Title: Xenopus laevis mnat1 – CDK-activating kinase assembly factor MAT1 [P51951]

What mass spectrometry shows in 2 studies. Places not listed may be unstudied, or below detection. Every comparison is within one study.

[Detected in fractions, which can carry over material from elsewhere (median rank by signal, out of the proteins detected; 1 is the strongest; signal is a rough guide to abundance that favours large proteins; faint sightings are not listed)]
- egg extract, chromatin	#180 of 1100 (2 studies, 160 to 200)

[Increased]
- UV-C irradiated DNA vs untreated DNA — sperm chromatin re-isolated from Xenopus laevis egg extract — 2.1-fold (n=4)
- UV-C (2000 J/m2) treated vs untreated sperm chromatin, both in mock-depleted extract — chromatin-bound proteins from sperm chromatin incubated in Xenopus laevis egg extract — 1.5-fold (n=4)